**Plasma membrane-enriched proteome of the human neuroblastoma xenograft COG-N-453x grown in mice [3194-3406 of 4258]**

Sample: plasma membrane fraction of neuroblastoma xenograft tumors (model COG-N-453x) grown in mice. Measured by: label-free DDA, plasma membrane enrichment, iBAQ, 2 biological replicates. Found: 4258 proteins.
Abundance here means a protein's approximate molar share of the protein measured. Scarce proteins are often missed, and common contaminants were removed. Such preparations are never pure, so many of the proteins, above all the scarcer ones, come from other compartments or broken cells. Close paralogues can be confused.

| rank | gene | description | abundance (ppm) | seen in | usual location |
| --- | --- | --- | --- | --- | --- |
| 3194 | SEPTIN5 | Septin-5 | 5.2 | 2/2 | cytoplasm and cytoskeleton |
| 3195 | MCCC2 | Methylcrotonoyl-CoA carboxylase beta chain, mitochondrial | 5.2 | 1/2 | mitochondrion |
| 3196 | GPN1 | GPN-loop GTPase 1 | 5.2 | 2/2 | cytoplasm and nucleus |
| 3197 | SEPTIN3 | Neuronal-specific septin-3 | 5.2 | 2/2 | cytoplasm and cytoskeleton |
| 3198 | MRPS10 | Small ribosomal subunit protein uS10m | 5.2 | 1/2 | mitochondrion |
| 3199 | ARHGEF28 | Rho guanine nucleotide exchange factor 28 | 5.2 | 2/2 | cytoplasm and cell membrane |
| 3200 | HEXA | Beta-hexosaminidase subunit alpha | 5.2 | 2/2 | lysosome |
| 3201 | LRFN1 | Leucine-rich repeat and fibronectin type III domain-containing protein 1 | 5.2 | 2/2 | membrane and synapse |
| 3202 | NPTX2 | Neuronal pentraxin-2 | 5.2 | 2/2 | secreted |
| 3203 | OSTM1 | Osteopetrosis-associated transmembrane protein 1 | 5.1 | 1/2 | lysosome |
| 3204 | ISOC1 | Isochorismatase domain-containing protein 1 | 5.1 | 1/2 |  |
| 3205 | IFIT5 | Interferon-induced protein with tetratricopeptide repeats 5 | 5.1 | 1/2 | cell projection and ruffle membrane |
| 3206 | CRYZL1 | Quinone oxidoreductase-like protein 1 | 5.1 | 2/2 | early endosome |
| 3207 | NCR3LG1 | Natural cytotoxicity triggering receptor 3 ligand 1 | 5.1 | 2/2 | cell membrane |
| 3208 | TRIR | Telomerase RNA component interacting RNase | 5.1 | 1/2 |  |
| 3209 | NDST1 | Bifunctional heparan sulfate N-deacetylase/N-sulfotransferase 1 | 5.1 | 2/2 | Golgi |
| 3210 | PRKCI | Protein kinase C iota type | 5.1 | 2/2 | cytoplasm and membrane |
| 3211 | MYO9B | Unconventional myosin-IXb | 5.1 | 1/2 | cytoplasm and cell cortex |
| 3212 | SIL1 | Nucleotide exchange factor SIL1 | 5.1 | 2/2 | endoplasmic reticulum |
| 3213 | KPNA6/KPNA5 | Importin subunit alpha-7 | 5.1 | 1/2 |  |
| 3214 | SEMA4B | Semaphorin-4B | 5.1 | 1/2 | membrane |
| 3215 | PLCB3 | 1-phosphatidylinositol 4,5-bisphosphate phosphodiesterase beta-3 | 5.1 | 2/2 | cytoplasm and membrane |
| 3216 | DHFR | Dihydrofolate reductase | 5 | 1/2 | mitochondrion and cytoplasm |
| 3217 | SH3BP5L | SH3 domain-binding protein 5-like | 5 | 2/2 |  |
| 3218 | L2HGDH | L-2-hydroxyglutarate dehydrogenase, mitochondrial | 5 | 1/2 | mitochondrion |
| 3219 | CPPED1 | Serine/threonine-protein phosphatase CPPED1 | 5 | 1/2 | cytoplasm |
| 3220 | GALC | Galactocerebrosidase | 5 | 2/2 | lysosome |
| 3221 | PARP16 | Protein mono-ADP-ribosyltransferase PARP16 | 5 | 1/2 | endoplasmic reticulum |
| 3222 | TIMP3 | Metalloproteinase inhibitor 3 | 5 | 1/2 | secreted and extracellular space |
| 3223 | CARS1 | Cysteine--tRNA ligase, cytoplasmic | 5 | 2/2 | cytoplasm |
| 3224 | ZC3H15 | Zinc finger CCCH domain-containing protein 15 | 5 | 2/2 | cytoplasm and nucleus |
| 3225 | TENM1 | Teneurin-1 | 5 | 2/2 | cell membrane and nucleus |
| 3226 | STXBP2 | Syntaxin-binding protein 2 | 5 | 2/2 |  |
| 3227 | MON2 | Protein MON2 homolog | 5 | 2/2 | early endosome membrane |
| 3228 | B4GALNT1 | Beta-1,4 N-acetylgalactosaminyltransferase 1 | 5 | 2/2 | Golgi |
| 3229 | POMGNT2 | Protein O-linked-mannose beta-1,4-N-acetylglucosaminyltransferase 2 | 5 | 2/2 | endoplasmic reticulum |
| 3230 | FSD1 | Fibronectin type III and SPRY domain-containing protein 1 | 5 | 1/2 | cytoplasm and cytoskeleton |
| 3231 | APBB1 | Amyloid beta precursor protein binding family B member 1 | 5 | 2/2 | cell membrane and cytoplasm |
| 3232 | USP46 | Ubiquitin carboxyl-terminal hydrolase 46 | 5 | 2/2 | cytoplasm |
| 3233 | CNNM2 | Metal transporter CNNM2 | 5 | 2/2 | cell membrane |
| 3234 | CNTN4 | Contactin-4 | 5 | 2/2 | cell membrane and secreted |
| 3235 | HTATSF1 | 17S U2 SnRNP complex component HTATSF1 | 5 | 2/2 | nucleus and chromosome |
| 3236 | PPP1R8 | Nuclear inhibitor of protein phosphatase 1 | 4.9 | 1/2 | nucleus and cytoplasm |
| 3237 | OLFM1 | Noelin | 4.9 | 1/2 | secreted and synapse |
| 3238 | PLXDC2 | Plexin domain-containing protein 2 | 4.9 | 2/2 | membrane |
| 3239 | PITPNA | Phosphatidylinositol transfer protein alpha isoform | 4.9 | 2/2 | cytoplasm and nucleus |
| 3240 | MRPS18A | Large ribosomal subunit protein mL66 | 4.9 | 1/2 | mitochondrion |
| 3241 | RBM22 | Pre-mRNA-splicing factor RBM22 | 4.9 | 1/2 | nucleus and cytoplasm |
| 3242 | SMARCC1 | SWI/SNF complex subunit SMARCC1 | 4.9 | 2/2 | nucleus and cytoplasm |
| 3243 | KCNH1 | Voltage-gated delayed rectifier potassium channel KCNH1 | 4.9 | 2/2 | cell membrane and nucleus |
| 3244 | SMARCA4 | SWI/SNF-related matrix-associated actin-dependent regulator of chromatin subfamily A member 4 | 4.9 | 2/2 | nucleus |
| 3245 | ZPR1 | Zinc finger protein ZPR1 | 4.9 | 2/2 | nucleus and nucleolus |
| 3246 | UBA6 | Ubiquitin-like modifier-activating enzyme 6 | 4.9 | 2/2 |  |
| 3247 | CTPS2 | CTP synthase 2 | 4.8 | 2/2 |  |
| 3248 | CAMK1D | Calcium/calmodulin-dependent protein kinase type 1D | 4.8 | 2/2 | cytoplasm and nucleus |
| 3249 | BLOC1S1 | Biogenesis of lysosome-related organelles complex 1 subunit 1 | 4.8 | 1/2 | mitochondrion and cytoplasm |
| 3250 | ARMH3 | Armadillo-like helical domain-containing protein 3 | 4.8 | 2/2 | Golgi and cytoplasm |
| 3251 | GALNT7 | N-acetylgalactosaminyltransferase 7 | 4.8 | 2/2 | Golgi |
| 3252 | ARHGAP10 | Rho GTPase-activating protein 10 | 4.8 | 1/2 | cytoplasm and perinuclear region |
| 3253 | PCDHB3 | Protocadherin beta-3 | 4.8 | 2/2 | cell membrane |
| 3254 | MAPK8IP3 | C-Jun-amino-terminal kinase-interacting protein 3 | 4.8 | 2/2 | cytoplasm and Golgi |
| 3255 | PLPPR4 | Phospholipid phosphatase-related protein type 4 | 4.7 | 2/2 | postsynaptic density membrane |
| 3256 | WNK1 | Serine/threonine-protein kinase WNK1 | 4.7 | 2/2 | cytoplasm and nucleus |
| 3257 | VEGFA | Vascular endothelial growth factor A, long form | 4.7 | 1/2 | cytoplasm and nucleus |
| 3258 | RECK | Reversion-inducing cysteine-rich protein with Kazal motifs | 4.7 | 2/2 | cell membrane |
| 3259 | VPS16 | Vacuolar protein sorting-associated protein 16 homolog | 4.7 | 2/2 | late endosome membrane and lysosome |
| 3260 | MIOS | GATOR2 complex protein MIOS | 4.7 | 2/2 | lysosome |
| 3261 | FAAH | Fatty-acid amide hydrolase 1 | 4.7 | 2/2 | endomembrane system and cytoplasm |
| 3262 | WDR5 | WD repeat-containing protein 5 | 4.7 | 1/2 | nucleus |
| 3263 | CTDSP1 | Carboxy-terminal domain RNA polymerase II polypeptide A small phosphatase 1 | 4.7 | 1/2 | nucleus |
| 3264 | RNF130 | E3 ubiquitin-protein ligase RNF130 | 4.7 | 2/2 | membrane and cytoplasm |
| 3265 | NACAD | NAC-alpha domain-containing protein 1 | 4.7 | 2/2 | cytoplasm and nucleus |
| 3266 | ARPP19 | cAMP-regulated phosphoprotein 19 | 4.7 | 1/2 | cytoplasm |
| 3267 | FRG1 | Protein FRG1 | 4.7 | 2/2 | nucleus and cajal body |
| 3268 | CHRM1 | Muscarinic acetylcholine receptor M1 | 4.7 | 1/2 | cell membrane and postsynaptic cell membrane |
| 3269 | MFSD12 | Major facilitator superfamily domain-containing protein 12 | 4.7 | 1/2 | melanosome membrane and lysosome |
| 3270 | RAB15 | Ras-related protein Rab-15 | 4.7 | 1/2 | cell membrane |
| 3271 | TCERG1 | Transcription elongation regulator 1 | 4.6 | 2/2 | nucleus |
| 3272 | RBM12 | RNA-binding protein 12 | 4.6 | 1/2 | nucleus |
| 3273 | XPNPEP1 | Xaa-Pro aminopeptidase 1 | 4.6 | 1/2 | cytoplasm and cytosol |
| 3274 | CFB | Complement factor B | 4.6 | 2/2 | secreted and cell surface |
| 3275 | PDS5A | Sister chromatid cohesion protein PDS5 homolog A | 4.6 | 2/2 | nucleus |
| 3276 | MYCBP2 | E3 ubiquitin-protein ligase MYCBP2 | 4.6 | 2/2 | nucleus and cell projection |
| 3277 | Q6ZSR9 | Uncharacterized protein FLJ45252 | 4.6 | 2/2 |  |
| 3278 | SLC23A2 | Solute carrier family 23 member 2 | 4.6 | 1/2 | cell membrane |
| 3279 | DCXR | L-xylulose reductase | 4.6 | 1/2 | membrane |
| 3280 | GTF3C4 | General transcription factor 3C polypeptide 4 | 4.6 | 2/2 | nucleus |
| 3281 | ADCY7 | Adenylate cyclase type 7 | 4.6 | 2/2 | membrane |
| 3282 | HIBCH | 3-hydroxyisobutyryl-CoA hydrolase, mitochondrial | 4.6 | 1/2 | mitochondrion |
| 3283 | SRSF5 | Serine/arginine-rich splicing factor 5 | 4.6 | 1/2 | nucleus |
| 3284 | CNOT2 | CCR4-NOT transcription complex subunit 2 | 4.5 | 1/2 | cytoplasm and nucleus |
| 3285 | NLRX1 | NLR family member X1 | 4.5 | 2/2 | mitochondrion |
| 3286 | HMGCS1 | Hydroxymethylglutaryl-CoA synthase, cytoplasmic | 4.5 | 1/2 | cytoplasm |
| 3287 | PLPBP | Pyridoxal phosphate homeostasis protein | 4.5 | 1/2 |  |
| 3288 | FKRP | Ribitol 5-phosphate transferase FKRP | 4.5 | 1/2 | Golgi and secreted |
| 3289 | NELFA | Negative elongation factor A | 4.5 | 2/2 | nucleus |
| 3290 | NMT1 | Glycylpeptide N-tetradecanoyltransferase 1 | 4.5 | 2/2 | cytoplasm and cytosol |
| 3291 | PTX3 | Pentraxin-related protein PTX3 | 4.5 | 1/2 | secreted |
| 3292 | PRKAB1 | 5'-AMP-activated protein kinase subunit beta-1 | 4.5 | 1/2 |  |
| 3293 | PTPN23 | Tyrosine-protein phosphatase non-receptor type 23 | 4.5 | 2/2 | nucleus and cytoplasm |
| 3294 | SCRN2 | Secernin-2 | 4.5 | 1/2 |  |
| 3295 | NUP133 | Nuclear pore complex protein Nup133 | 4.5 | 2/2 | nucleus and nuclear pore complex |
| 3296 | F10 | Coagulation factor X | 4.5 | 1/2 | secreted |
| 3297 | MRPS11 | Small ribosomal subunit protein uS11m | 4.4 | 1/2 | mitochondrion |
| 3298 | UGT2B17/UGT2B15 | UDP-glucuronosyltransferase 2B17 | 4.4 | 2/2 | endoplasmic reticulum |
| 3299 | SRPK1 | SRSF protein kinase 1 | 4.4 | 2/2 | cytoplasm and nucleus |
| 3300 | SYAP1 | Synapse-associated protein 1 | 4.4 | 2/2 | cytoplasm and perinuclear region |
| 3301 | ATRN | Attractin | 4.4 | 2/2 | cell membrane and secreted |
| 3302 | BAG1 | BAG family molecular chaperone regulator 1 | 4.4 | 1/2 | nucleus and cytoplasm |
| 3303 | UBE2Q1 | Ubiquitin-conjugating enzyme E2 Q1 | 4.4 | 1/2 | nucleus and cell projection |
| 3304 | ADGRL3 | Adhesion G protein-coupled receptor L3 | 4.3 | 2/2 | cell membrane and postsynaptic cell membrane |
| 3305 | LRRC40 | Leucine-rich repeat-containing protein 40 | 4.3 | 2/2 |  |
| 3306 | SEPHS1 | Selenide, water dikinase 1 | 4.3 | 1/2 | cell membrane and nucleus |
| 3307 | UBXN6 | UBX domain-containing protein 6 | 4.3 | 1/2 | cytoplasm and cytosol |
| 3308 | USP11 | Ubiquitin carboxyl-terminal hydrolase 11 | 4.3 | 2/2 | nucleus and cytoplasm |
| 3309 | LRCH4 | Leucine-rich repeat and calponin homology domain-containing protein 4 | 4.3 | 2/2 | cell membrane |
| 3310 | ERCC1 | DNA excision repair protein ERCC-1 | 4.3 | 1/2 | nucleus and cytoplasm |
| 3311 | ADGRL1 | Adhesion G protein-coupled receptor L1 | 4.3 | 2/2 | cell membrane and cell projection |
| 3312 | ACAD8 | Isobutyryl-CoA dehydrogenase, mitochondrial | 4.3 | 1/2 | mitochondrion |
| 3313 | UBAP2L | Ubiquitin-associated protein 2-like | 4.3 | 2/2 | nucleus and chromosome |
| 3314 | CEP97 | Centrosomal protein of 97 kDa | 4.3 | 2/2 | cytoplasm and cytoskeleton |
| 3315 | PCBD1 | Pterin-4-alpha-carbinolamine dehydratase | 4.3 | 1/2 | cytoplasm and nucleus |
| 3316 | UBE2S | Ubiquitin-conjugating enzyme E2 S | 4.3 | 1/2 |  |
| 3317 | TRAPPC10 | Trafficking protein particle complex subunit 10 | 4.2 | 2/2 | Golgi |
| 3318 | PPID | Peptidyl-prolyl cis-trans isomerase D | 4.2 | 1/2 | cytoplasm and nucleus |
| 3319 | SFXN4 | Sideroflexin-4 | 4.2 | 2/2 | mitochondrion |
| 3320 | PMPCB | Mitochondrial-processing peptidase subunit beta | 4.2 | 2/2 | mitochondrion |
| 3321 | AAGAB | Alpha- and gamma-adaptin-binding protein p34 | 4.2 | 1/2 | cytoplasm and cytosol |
| 3322 | COASY | Bifunctional coenzyme A synthase | 4.2 | 2/2 | cytoplasm and mitochondrion |
| 3323 | NUP54 | Nucleoporin p54 | 4.2 | 2/2 | nucleus and nuclear pore complex |
| 3324 | NLGN2 | Neuroligin-2 | 4.2 | 2/2 | cell membrane and postsynaptic cell membrane |
| 3325 | EFR3B | Protein EFR3 homolog B | 4.2 | 2/2 | cell membrane and cytoplasm |
| 3326 | NOP16 | Nucleolar protein 16 | 4.2 | 1/2 | nucleus and nucleolus |
| 3327 | STX3 | Syntaxin-3 | 4.2 | 1/2 | apical cell membrane and nucleus |
| 3328 | RUFY1 | RUN and FYVE domain-containing protein 1 | 4.2 | 2/2 | early endosome membrane |
| 3329 | CCDC22 | Coiled-coil domain-containing protein 22 | 4.2 | 2/2 | endosome and cytoplasm |
| 3330 | BRF1 | Transcription factor IIIB 90 kDa subunit | 4.2 | 2/2 | nucleus |
| 3331 | DDX46 | Probable ATP-dependent RNA helicase DDX46 | 4.2 | 2/2 | nucleus and cajal body |
| 3332 | MAPRE2 | Microtubule-associated protein RP/EB family member 2 | 4.2 | 1/2 | cytoplasm and cytoskeleton |
| 3333 | CFDP1 | Craniofacial development protein 1 | 4.1 | 1/2 | chromosome and centromere |
| 3334 | FAM114A2 | Protein FAM114A2 | 4.1 | 1/2 |  |
| 3335 | SLC19A3 | Thiamine transporter 2 | 4.1 | 1/2 | membrane |
| 3336 | SHOC2 | Leucine-rich repeat protein SHOC-2 | 4.1 | 1/2 | cytoplasm and nucleus |
| 3337 | NAGK | N-acetyl-D-glucosamine kinase | 4.1 | 2/2 |  |
| 3338 | PRR11 | Proline-rich protein 11 | 4.1 | 1/2 | cytoplasm and nucleus |
| 3339 | CD34 | Hematopoietic progenitor cell antigen CD34 | 4.1 | 2/2 | membrane |
| 3340 | GALNT1 | Polypeptide N-acetylgalactosaminyltransferase 1 | 4.1 | 2/2 | Golgi and secreted |
| 3341 | IDI1 | Isopentenyl-diphosphate Delta-isomerase 1 | 4.1 | 1/2 | peroxisome |
| 3342 | FAM3A | Protein FAM3A | 4.1 | 1/2 | secreted |
| 3343 | GPHN | Gephyrin | 4.1 | 2/2 | postsynaptic cell membrane and cell membrane |
| 3344 | TRAM1 | Translocating chain-associated membrane protein 1 | 4.1 | 1/2 | endoplasmic reticulum |
| 3345 | NEU3 | Sialidase-3 | 4.1 | 1/2 | cell membrane and membrane |
| 3346 | SRGAP3 | SLIT-ROBO Rho GTPase-activating protein 3 | 4.1 | 2/2 |  |
| 3347 | NLGN3 | Neuroligin-3 | 4 | 1/2 | cell membrane and synapse |
| 3348 | KPNA1 | Importin subunit alpha-5 | 4 | 2/2 | cytoplasm and nucleus |
| 3349 | PHAX | Phosphorylated adapter RNA export protein | 4 | 2/2 | nucleus and nucleoplasm |
| 3350 | ITCH | E3 ubiquitin-protein ligase Itchy homolog | 4 | 1/2 | cell membrane and cytoplasm |
| 3351 | QRICH1 | Transcriptional regulator QRICH1 | 4 | 2/2 | nucleus and cytoplasm |
| 3352 | TTC28 | Tetratricopeptide repeat protein 28 | 4 | 2/2 | cytoplasm and cytoskeleton |
| 3353 | KAT7 | Histone acetyltransferase KAT7 | 4 | 1/2 | nucleus and chromosome |
| 3354 | FKBP15 | FK506-binding protein 15 | 4 | 2/2 | cytoplasm and cell projection |
| 3355 | PCDHB10 | Protocadherin beta-10 | 4 | 2/2 | cell membrane |
| 3356 | RAD21 | Double-strand-break repair protein rad21 homolog | 4 | 1/2 | nucleus and chromosome |
| 3357 | MGAM2 | Probable maltase-glucoamylase 2 | 4 | 1/2 | membrane |
| 3358 | RAB3GAP2 | Rab3 GTPase-activating protein non-catalytic subunit | 4 | 2/2 | cytoplasm and endoplasmic reticulum |
| 3359 | PTGR1 | Prostaglandin reductase 1 | 4 | 1/2 | cytoplasm |
| 3360 | EXOSC8 | Exosome complex component RRP43 | 3.9 | 1/2 | cytoplasm and nucleus |
| 3361 | ADD3 | Gamma-adducin | 3.9 | 2/2 | cytoplasm and cytoskeleton |
| 3362 | C1GALT1C1 | C1GALT1-specific chaperone 1 | 3.9 | 1/2 | membrane |
| 3363 | EXOC1 | Exocyst complex component 1 | 3.9 | 2/2 | midbody and midbody ring |
| 3364 | GDE1 | Glycerophosphodiester phosphodiesterase 1 | 3.9 | 1/2 | cell membrane and cytoplasmic vesicle membrane |
| 3365 | ST7 | Suppressor of tumorigenicity 7 protein | 3.9 | 2/2 | membrane |
| 3366 | PRKAR1A | cAMP-dependent protein kinase type I-alpha regulatory subunit | 3.9 | 1/2 | cell membrane |
| 3367 | ASS1 | Argininosuccinate synthase | 3.9 | 2/2 | cytoplasm and cytosol |
| 3368 | ATXN3 | Ataxin-3 | 3.9 | 1/2 | nucleus and lysosome |
| 3369 | TANC2 | Protein TANC2 | 3.9 | 2/2 | cell projection and dendritic spine |
| 3370 | PPM1B | Protein phosphatase 1B | 3.9 | 2/2 | cytoplasm and cytosol |
| 3371 | PRPF8 | Pre-mRNA-processing-splicing factor 8 | 3.9 | 2/2 | nucleus |
| 3372 | LAMP2 | Lysosome-associated membrane glycoprotein 2 | 3.8 | 2/2 | lysosome and endosome membrane |
| 3373 | PAAF1 | Proteasomal ATPase-associated factor 1 | 3.8 | 1/2 |  |
| 3374 | ZDHHC15 | Palmitoyltransferase ZDHHC15 | 3.8 | 1/2 | Golgi and postsynaptic density |
| 3375 | METAP1 | Methionine aminopeptidase 1 | 3.8 | 2/2 | cytoplasm |
| 3376 | ACVRL1 | Activin receptor type-1-like | 3.8 | 1/2 | cell membrane |
| 3377 | GTPBP4 | GTP-binding protein 4 | 3.8 | 2/2 | nucleus and nucleolus |
| 3378 | USP39 | Ubiquitin carboxyl-terminal hydrolase 39 | 3.8 | 1/2 | nucleus |
| 3379 | MICAL1 | [F-actin]-monooxygenase MICAL1 | 3.8 | 1/2 | cytoplasm and cytoskeleton |
| 3380 | TLN2 | Talin-2 | 3.8 | 2/2 | cytoplasm and cell junction |
| 3381 | SCN9A | Sodium channel protein type 9 subunit alpha | 3.8 | 2/2 | cell membrane and cell projection |
| 3382 | MMP16 | Matrix metalloproteinase-16 | 3.7 | 2/2 | cell membrane and secreted |
| 3383 | GRK2 | Beta-adrenergic receptor kinase 1 | 3.7 | 2/2 | cytoplasm and cell membrane |
| 3384 | MICU2 | Calcium uptake protein 2, mitochondrial | 3.7 | 1/2 | mitochondrion |
| 3385 | DNAAF10 | Dynein axonemal assembly factor 10 | 3.7 | 2/2 | dynein axonemal particle |
| 3386 | MAN2A2 | Alpha-mannosidase 2x | 3.7 | 2/2 | Golgi |
| 3387 | CNKSR2 | Connector enhancer of kinase suppressor of ras 2 | 3.7 | 1/2 | cytoplasm and membrane |
| 3388 | EXOC7 | Exocyst complex component 7 | 3.7 | 2/2 | cytoplasm and cytosol |
| 3389 | GBF1 | Golgi-specific brefeldin A-resistance guanine nucleotide exchange factor 1 | 3.7 | 2/2 | Golgi and endoplasmic reticulum |
| 3390 | SF3B2 | Splicing factor 3B subunit 2 | 3.7 | 2/2 | nucleus |
| 3391 | TBC1D23 | TBC1 domain family member 23 | 3.7 | 2/2 | Golgi and cytoplasmic vesicle |
| 3392 | CACNA1B | Voltage-dependent N-type calcium channel subunit alpha-1B | 3.7 | 2/2 | membrane |
| 3393 | USP22 | Ubiquitin carboxyl-terminal hydrolase 22 | 3.7 | 2/2 | nucleus and cytoplasm |
| 3394 | MTA2 | Metastasis-associated protein MTA2 | 3.7 | 2/2 | nucleus |
| 3395 | CDH18 | Cadherin-18 | 3.7 | 2/2 | cell membrane |
| 3396 | ALG13 | UDP-N-acetylglucosamine transferase subunit ALG13 | 3.7 | 2/2 | endoplasmic reticulum |
| 3397 | UBE3A | Ubiquitin-protein ligase E3A | 3.7 | 2/2 | cytoplasm and nucleus |
| 3398 | LRFN4 | Leucine-rich repeat and fibronectin type-III domain-containing protein 4 | 3.7 | 2/2 | membrane |
| 3399 | COMMD10 | COMM domain-containing protein 10 | 3.7 | 1/2 | cytoplasm and nucleus |
| 3400 | CALD1 | Caldesmon | 3.6 | 2/2 | cytoplasm and cytoskeleton |
| 3401 | VAV2 | Guanine nucleotide exchange factor VAV2 | 3.6 | 1/2 |  |
| 3402 | COMMD4 | COMM domain-containing protein 4 | 3.6 | 1/2 | cytoplasm and nucleus |
| 3403 | NAA15 | N-alpha-acetyltransferase 15, NatA auxiliary subunit | 3.6 | 2/2 | cytoplasm and nucleus |
| 3404 | GOPC | Golgi-associated PDZ and coiled-coil motif-containing protein | 3.6 | 2/2 | cytoplasm and Golgi |
| 3405 | ZC3HC1 | Zinc finger C3HC-type protein 1 | 3.6 | 2/2 | nucleus |
| 3406 | SUCO | SUN domain-containing ossification factor | 3.6 | 2/2 | rough endoplasmic reticulum membrane |